TG 60:11

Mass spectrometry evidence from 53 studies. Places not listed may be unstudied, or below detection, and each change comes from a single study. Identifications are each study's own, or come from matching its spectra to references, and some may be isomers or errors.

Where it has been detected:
  blood plasma (Homo sapiens) | 7 studies
  blood serum (Homo sapiens) | 6 studies
  liver (Mus musculus) | 6 studies
  heart (Mus musculus) | 3 studies
  sciatic nerve (Mus musculus) | 3 studies
  Huh-7 Lok cells (Homo sapiens) | 2 studies
  kidney (Mus musculus) | 2 studies
  blood plasma (Mus musculus) | 2 studies
  skeletal muscle (Mus musculus) | 2 studies
  cerebral cortex (Mus musculus) | 2 studies
  lung airways (Mus musculus) | 2 studies
  blood plasma (Rattus norvegicus) | 2 studies
  duodenum (Canis lupus familiaris) | 1 study
  ileum (Canis lupus familiaris) | 1 study
  skeletal muscle (Danio rerio) | 1 study
  GSC 8-11 cells (Homo sapiens) | 1 study
  pancreatic cyst fluid (Homo sapiens) | 1 study
  BT-549 cells (Homo sapiens) | 1 study
  subcutaneous adipose tissue (Homo sapiens) | 1 study
  visceral adipose tissue (Homo sapiens) | 1 study
  prostate (Homo sapiens) | 1 study
  hepatocytes (Homo sapiens) | 1 study
  frontal cortex (Homo sapiens) | 1 study
  Hep3B cells (Homo sapiens) | 1 study
  juvenile whole animal (Metacarcinus magister) | 1 study
  retina (Mus musculus) | 1 study
  dorsal root ganglion (Mus musculus) | 1 study
  macrophages (Mus musculus) | 1 study
  epididymal adipose tissue (Mus musculus) | 1 study
  blood serum (Mus musculus) | 1 study
  MC38 tumor (Mus musculus) | 1 study
  visceral adipose tissue (Mus musculus) | 1 study
  supraspinatus muscle (Rattus norvegicus) | 1 study
  distal colon (Rattus norvegicus) | 1 study
  liver (Rattus norvegicus) | 1 study
  blood serum (Rattus norvegicus) | 1 study

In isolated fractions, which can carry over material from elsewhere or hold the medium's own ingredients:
  frontal cortex, extracellular vesicles (Homo sapiens) | 1 study

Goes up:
  high-fat diet vs control diet, at 16 weeks — blood plasma of male C57BL/6 mice — 2.1× (n=10)
  high-fat diet vs control diet, at 24 weeks — blood plasma of male C57BL/6 mice — 2.3× (n=8)
  isoproterenol-induced myocardial ischemia vs control — plasma of male Sprague-Dawley rats — 1.8× (n=6)
  repeated closed-head impacts vs sham, 4 h after — serum of adult male and female Sprague-Dawley rats — 2.3× (n=11)
  eleostearic acid (25 µM, 8 h) vs vehicle, both with non-targeting siRNA — human BT-549 breast cancer cells — 1.8× (n=3)
  eleostearic acid (25 µM, 8 h) vs vehicle, both with ACSL1 siRNA — human BT-549 breast cancer cells — 1.7× (n=3)
  fish oil vs control — colon of rats — 12× (n=3)
  fish oil vs no fish oil, both with AOM — colon of rats — 31× (n=3)
  fish oil vs no fish oil, without tumor — distal colon of rats — 21× (n=3)
  fish oil vs no fish oil, with tumor — distal colon of rats — 25× (n=3)
  high-fat diet vs control diet, at 24 weeks — dorsal root ganglia of male C57BL/6 mice — 2.4× (n=10)
  oleic acid (24 h) vs basal medium, in wild-type PNPLA3 cells — human Hep3B cells expressing wild-type PNPLA3 — 3× (n=12)
  oleic acid (24 h) vs basal medium, in PNPLA3(I148M) cells — human Hep3B cells expressing PNPLA3(I148M) — 2.9× (n=12)
  db/db diabetic vs db/m control — sciatic nerve of mice — 1.9× (n=10)
  obese vs lean, subcutaneous depot — subcutaneous white adipose tissue pools from humans — 5.8× (n=3)
  10 days after rotator cuff tear vs before tear — left supraspinatus muscle of rats — 5.1× (n=5)
  30 days after rotator cuff tear vs before tear — left supraspinatus muscle of rats — 5.3× (n=5)
  60 days after rotator cuff tear vs before tear — left supraspinatus muscle of rats — 9× (n=5)

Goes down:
  after meal vs before meal, control low-fat diet — blood plasma of rats fed a low-fat control diet — 1.5× (n=10)
  after meal vs before meal, high-fat diet — blood plasma of rats fed a high-fat diet — 2.6× (n=10)
  diet reversal to 10% fat vs continued high-fat diet, at 24 weeks — dorsal root ganglia of male C57BL/6 mice — 2.2× (n=10)
  diet reversal to 10% fat vs continued high-fat diet, both with streptozotocin, at 24 weeks — dorsal root ganglia of male C57BL/6 mice — 2.6× (n=10)
  neonatal bisphenol A vs vehicle, measured at 70 days — liver of 70-day-old male Sprague Dawley rats — 2.2× (n=5)